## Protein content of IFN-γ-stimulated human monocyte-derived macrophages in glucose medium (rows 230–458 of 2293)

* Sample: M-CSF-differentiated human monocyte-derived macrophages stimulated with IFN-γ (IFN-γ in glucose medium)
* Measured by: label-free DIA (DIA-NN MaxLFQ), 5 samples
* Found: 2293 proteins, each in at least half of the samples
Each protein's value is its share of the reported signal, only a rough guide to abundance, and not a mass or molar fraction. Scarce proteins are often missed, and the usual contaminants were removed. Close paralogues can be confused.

rank	symbol	description	abundance (%)
230	RAN	GTP-binding nuclear protein Ran	0.081
231	TUFM	Elongation factor Tu, mitochondrial	0.081
232	COMP	Cartilage oligomeric matrix protein	0.08
233	GIMAP1	GTPase IMAP family member 1	0.08
234	GNB1	Guanine nucleotide-binding protein G(I)/G(S)/G(T) subunit beta-1	0.08
235	FLNA	Filamin-A	0.079
236	OGDH	2-oxoglutarate dehydrogenase complex component E1	0.079
237	ATP1A1	Sodium/potassium-transporting ATPase subunit alpha-1	0.078
238	HMGB2	High mobility group protein B2	0.078
239	ACO2	Aconitate hydratase, mitochondrial	0.078
240	PCBP1	Poly(rC)-binding protein 1	0.078
241	FCGR2A	Low affinity immunoglobulin gamma Fc region receptor II-a	0.077
242	PGAM1	Phosphoglycerate mutase 1	0.076
243	PTPRC	Receptor-type tyrosine-protein phosphatase C	0.076
244	SGPL1	Sphingosine-1-phosphate lyase 1	0.076
245	ALDH1A1	Aldehyde dehydrogenase 1A1	0.076
246	HCLS1	Hematopoietic lineage cell-specific protein	0.076
247	CD40	Tumor necrosis factor receptor superfamily member 5	0.075
248	WDR1	WD repeat-containing protein 1	0.075
249	SRSF3	Serine/arginine-rich splicing factor 3	0.075
250	DDX39A	ATP-dependent RNA helicase DDX39A	0.075
251	SHMT2	Serine hydroxymethyltransferase, mitochondrial	0.074
252	VCL	Vinculin	0.073
253	CD180	CD180 antigen	0.073
254	PAFAH1B1	Platelet-activating factor acetylhydrolase IB subunit beta	0.073
255	DNAJB11	DnaJ homolog subfamily B member 11	0.072
256	ACTN1	Alpha-actinin-1	0.072
257	ATP6V1G1	V-type proton ATPase subunit G 1	0.072
258	GBP5	Guanylate-binding protein 5	0.072
259	TAPBP	Tapasin	0.071
260	COX4I1	Cytochrome c oxidase subunit 4 isoform 1, mitochondrial	0.07
261	RPLP0	Large ribosomal subunit protein uL10	0.07
262	H2BC11	Histone H2B type 1-J	0.069
263	ACAA2	3-ketoacyl-CoA thiolase, mitochondrial	0.068
264	HEXA	Beta-hexosaminidase subunit alpha	0.068
265	EEF1B2	Elongation factor 1-beta	0.068
266	BCAP31	B-cell receptor-associated protein 31	0.067
267	RPS12	Small ribosomal subunit protein eS12	0.067
268	SUCLG1	Succinate--CoA ligase [ADP/GDP-forming] subunit alpha, mitochondrial	0.067
269	HLA-DQB1	HLA class II histocompatibility antigen, DQ beta 1 chain	0.066
270	ATP5IF1	ATPase inhibitor, mitochondrial	0.066
271	SERPINB1	Leukocyte elastase inhibitor	0.066
272	UGGT1	UDP-glucose:glycoprotein glucosyltransferase 1	0.066
273	AKR1A1	Aldo-keto reductase family 1 member A1	0.066
274	EEF1D	Elongation factor 1-delta	0.065
275	MANF	Mesencephalic astrocyte-derived neurotrophic factor	0.064
276	RPS5	Small ribosomal subunit protein uS7	0.064
277	FTH1	Ferritin heavy chain	0.064
278	HLA-A	HLA class I histocompatibility antigen, A alpha chain	0.064
279	PRKAR1A	cAMP-dependent protein kinase type I-alpha regulatory subunit	0.064
280	ARL6IP5	PRA1 family protein 3	0.064
281	COTL1	Coactosin-like protein	0.064
282	FMOD	Fibromodulin	0.064
283	DNASE2	Deoxyribonuclease-2-alpha	0.064
284	RGN	Regucalcin	0.064
285	ARHGDIB	Rho GDP-dissociation inhibitor 2	0.064
286	HK3	Hexokinase-3	0.064
287	GSTK1	Glutathione S-transferase kappa 1	0.063
288	EEF1G	Elongation factor 1-gamma	0.063
289	NIPSNAP2	Protein NipSnap homolog 2	0.063
290	NAGA	Alpha-N-acetylgalactosaminidase	0.063
291	SND1	Staphylococcal nuclease domain-containing protein 1	0.063
292	LRP1	Prolow-density lipoprotein receptor-related protein 1	0.063
293	LRPAP1	Alpha-2-macroglobulin receptor-associated protein	0.063
294	SPCS2	Signal peptidase complex subunit 2	0.063
295	POR	NADPH--cytochrome P450 reductase	0.063
296	PLBD2	Putative phospholipase B-like 2	0.062
297	PRCP	Lysosomal Pro-X carboxypeptidase	0.062
298	SCP2	Sterol carrier protein 2	0.062
299	H2AZ1/H2AZ2	Histone H2A.Z	0.062
300	YWHAZ	14-3-3 protein zeta/delta	0.062
301	TXNDC5	Thioredoxin domain-containing protein 5	0.061
302	KPNB1	Importin subunit beta-1	0.061
303	GDI2	Rab GDP dissociation inhibitor beta	0.061
304	ACAT1	Acetyl-CoA acetyltransferase, mitochondrial	0.061
305	VPS35	Vacuolar protein sorting-associated protein 35	0.06
306	ATP5F1C	ATP synthase F(1) complex subunit gamma, mitochondrial	0.06
307	TYMP	Thymidine phosphorylase	0.06
308	HNRNPC	Heterogeneous nuclear ribonucleoproteins C1/C2	0.06
309	MTCH2	Mitochondrial carrier homolog 2	0.06
310	PSMA5	Proteasome subunit alpha type-5	0.06
311	DPYSL2	Dihydropyrimidinase-related protein 2	0.059
312	VDAC1	Non-selective voltage-gated ion channel VDAC1	0.059
313	SRSF1	Serine/arginine-rich splicing factor 1	0.059
314	STX7	Syntaxin-7	0.059
315	QPRT	Nicotinate-nucleotide pyrophosphorylase [carboxylating]	0.059
316	RAB1B	Ras-related protein Rab-1B	0.059
317	LRPPRC	Leucine-rich PPR motif-containing protein, mitochondrial	0.059
318	COL1A2	Collagen alpha-2(I) chain	0.059
319	MRC1	Macrophage mannose receptor 1	0.059
320	HLA-DRA	HLA class II histocompatibility antigen, DR alpha chain	0.058
321	ERAP1	Endoplasmic reticulum aminopeptidase 1	0.058
322	CD14	Monocyte differentiation antigen CD14	0.058
323	PSMA1	Proteasome subunit alpha type-1	0.058
324	AHCY	Adenosylhomocysteinase	0.058
325	HNRNPH2	Heterogeneous nuclear ribonucleoprotein H2	0.057
326	GPI	Glucose-6-phosphate isomerase	0.057
327	MAPK1	Mitogen-activated protein kinase 1	0.057
328	RPS4X	Small ribosomal subunit protein eS4, X isoform	0.057
329	SFXN3	Sideroflexin-3	0.056
330	CAT	Catalase	0.056
331	DLST	Dihydrolipoyllysine-residue succinyltransferase component of 2-oxoglutarate dehydrogenase complex, mitochondrial	0.056
332	AIFM1	Apoptosis-inducing factor 1, mitochondrial	0.056
333	ALDH2	Aldehyde dehydrogenase, mitochondrial	0.056
334	C1QB	Complement C1q subcomponent subunit B	0.056
335	NUCB1	Nucleobindin-1	0.056
336	GRB2	Growth factor receptor-bound protein 2	0.056
337	ACADM	Medium-chain specific acyl-CoA dehydrogenase, mitochondrial	0.055
338	MNDA	Myeloid cell nuclear differentiation antigen	0.055
339	NAGK	N-acetyl-D-glucosamine kinase	0.055
340	PHB1	Prohibitin 1	0.054
341	RTN4	Reticulon-4	0.054
342	ANXA11	Annexin A11	0.054
343	SUCLG2	Succinate--CoA ligase [GDP-forming] subunit beta, mitochondrial	0.054
344	COX6C	Cytochrome c oxidase subunit 6C	0.053
345	ARPC1B	Actin-related protein 2/3 complex subunit 1B	0.053
346	DHRS7	Dehydrogenase/reductase SDR family member 7	0.053
347	CLPP	ATP-dependent Clp protease proteolytic subunit, mitochondrial	0.053
348	TAGLN2	Transgelin-2	0.053
349	ATP5F1E/ATP5F1EP2	ATP synthase F(1) complex subunit epsilon, mitochondrial	0.053
350	TSPO	Translocator protein	0.053
351	ANXA4	Annexin A4	0.052
352	PTGES3	Prostaglandin E synthase 3	0.052
353	SFPQ	Splicing factor, proline- and glutamine-rich	0.052
354	ANP32A	Acidic leucine-rich nuclear phosphoprotein 32 family member A	0.052
355	PTGS1	Prostaglandin G/H synthase 1	0.051
356	G6PD	Glucose-6-phosphate 1-dehydrogenase	0.051
357	SEC11A	Signal peptidase complex catalytic subunit SEC11A	0.051
358	ACTR3	Actin-related protein 3	0.051
359	HGFAC	Hepatocyte growth factor activator serine protease	0.051
360	CORO1B	Coronin-1B	0.051
361	ITGAX	Integrin alpha-X	0.051
362	RPL15	Large ribosomal subunit protein eL15	0.051
363	NCEH1	Neutral cholesterol ester hydrolase 1	0.051
364	GFM1	Elongation factor G, mitochondrial	0.05
365	RPL31	Large ribosomal subunit protein eL31	0.05
366	FCGRT	IgG receptor FcRn large subunit p51	0.05
367	MLEC	Malectin	0.05
368	ARPC4	Actin-related protein 2/3 complex subunit 4	0.05
369	IQGAP1	Ras GTPase-activating-like protein IQGAP1	0.05
370	SNAP23	Synaptosomal-associated protein 23	0.049
371	GAA	Lysosomal alpha-glucosidase	0.049
372	SLC3A2	Amino acid transporter heavy chain SLC3A2	0.049
373	SDHA	Succinate dehydrogenase [ubiquinone] flavoprotein subunit, mitochondrial	0.049
374	PLOD3	Multifunctional procollagen lysine hydroxylase and glycosyltransferase LH3	0.049
375	CTSH	Pro-cathepsin H	0.048
376	HLA-DMB	HLA class II histocompatibility antigen, DM beta chain	0.048
377	CNTN1	Contactin-1	0.048
378	NNT	NAD(P) transhydrogenase, mitochondrial	0.048
379	RPS9	Small ribosomal subunit protein uS4	0.048
380	MST1	Hepatocyte growth factor-like protein	0.048
381	COL1A1	Collagen alpha-1(I) chain	0.048
382	ACOT9	Acyl-coenzyme A thioesterase 9, mitochondrial	0.048
383	MYOF	Myoferlin	0.047
384	EPHX1	Epoxide hydrolase 1	0.047
385	KHSRP	Far upstream element-binding protein 2	0.047
386	RPL27	Large ribosomal subunit protein eL27	0.047
387	LMAN1	Protein ERGIC-53	0.047
388	LASP1	LIM and SH3 domain protein 1	0.047
389	DGLUCY	D-glutamate cyclase, mitochondrial	0.047
390	ATP6V1D	V-type proton ATPase subunit D	0.046
391	ESYT1	Extended synaptotagmin-1	0.046
392	WASF2	Actin-binding protein WASF2	0.046
393	HSD17B4	Peroxisomal multifunctional enzyme type 2	0.046
394	ETFA	Electron transfer flavoprotein subunit alpha, mitochondrial	0.046
395	RAB18	Ras-related protein Rab-18	0.046
396	HINT1	Adenosine 5'-monophosphoramidase HINT1	0.046
397	PLD3	5'-3' exonuclease PLD3	0.046
398	RALB	Ras-related protein Ral-B	0.046
399	LMNB2	Lamin-B2	0.045
400	NDUFS1	NADH-ubiquinone oxidoreductase 75 kDa subunit, mitochondrial	0.045
401	PDHA1	Pyruvate dehydrogenase E1 component subunit alpha, somatic form, mitochondrial	0.045
402	RBM14	RNA-binding protein 14	0.045
403	NPC2	NPC intracellular cholesterol transporter 2	0.045
404	SERPINB9	Serpin B9	0.045
405	LDHB	L-lactate dehydrogenase B chain	0.045
406	GBP2	Guanylate-binding protein 2	0.045
407	CYRIB	CYFIP-related Rac1 interactor B	0.045
408	CD59	CD59 glycoprotein	0.045
409	DHRS4	Dehydrogenase/reductase SDR family member 4	0.045
410	IMMT	MICOS complex subunit MIC60	0.044
411	RPS7	Small ribosomal subunit protein eS7	0.044
412	FTL	Ferritin light chain	0.044
413	PRDX5	Peroxiredoxin-5, mitochondrial	0.044
414	RAB14	Ras-related protein Rab-14	0.044
415	STAT1	Signal transducer and activator of transcription 1-alpha/beta	0.044
416	HSD17B12	Very-long-chain 3-oxoacyl-CoA reductase	0.043
417	VAT1	Synaptic vesicle membrane protein VAT-1 homolog	0.043
418	PEBP1	Phosphatidylethanolamine-binding protein 1	0.043
419	RAP2B	Ras-related protein Rap-2b	0.043
420	CDC42	Cell division control protein 42 homolog	0.043
421	VDAC3	Non-selective voltage-gated ion channel VDAC3	0.043
422	CYB5B	Cytochrome b5 type B	0.042
423	PRDX4	Peroxiredoxin-4	0.042
424	FH	Fumarate hydratase, mitochondrial	0.042
425	CLCN7	H(+)/Cl(-) exchange transporter 7	0.042
426	RNH1	Ribonuclease inhibitor	0.042
427	DCTN2	Dynactin subunit 2	0.042
428	IVD	Isovaleryl-CoA dehydrogenase, mitochondrial	0.042
429	MAP3K3	Mitogen-activated protein kinase kinase kinase 3	0.042
430	RALY	RNA-binding protein Raly	0.042
431	ADPGK	ADP-dependent glucokinase	0.042
432	KLKB1	Plasma kallikrein	0.042
433	P2RX4	P2X purinoceptor 4	0.041
434	MYO1G	Unconventional myosin-Ig	0.041
435	UQCRB	Cytochrome b-c1 complex subunit 7	0.041
436	SIGLEC1	Sialoadhesin	0.041
437	RPL11	Large ribosomal subunit protein uL5	0.041
438	SNX3	Sorting nexin-3	0.041
439	CYFIP1	Cytoplasmic FMR1-interacting protein 1	0.041
440	FSCN1	Fascin	0.041
441	RPL7A	Large ribosomal subunit protein eL8	0.041
442	RPL8	Large ribosomal subunit protein uL2	0.041
443	RPS25	Small ribosomal subunit protein eS25	0.041
444	RPS3A	Small ribosomal subunit protein eS1	0.041
445	MT-CO2	Cytochrome c oxidase subunit 2	0.041
446	SPARC	SPARC	0.04
447	PYGL	Glycogen phosphorylase, liver form	0.04
448	SULT1A1/SULT1A2	Sulfotransferase 1A1	0.04
449	MDH1	Malate dehydrogenase, cytoplasmic	0.04
450	RSU1	Ras suppressor protein 1	0.04
451	HNRNPU	Heterogeneous nuclear ribonucleoprotein U	0.04
452	DBNL	Drebrin-like protein	0.039
453	ARPC2	Actin-related protein 2/3 complex subunit 2	0.039
454	FKBP2	Peptidyl-prolyl cis-trans isomerase FKBP2	0.039
455	ATP5MG	ATP synthase F(0) complex subunit g, mitochondrial	0.039
456	UQCRH	Cytochrome b-c1 complex subunit 6, mitochondrial	0.039
457	DLD	Dihydrolipoyl dehydrogenase, mitochondrial	0.039
458	GMFG	Glia maturation factor gamma	0.039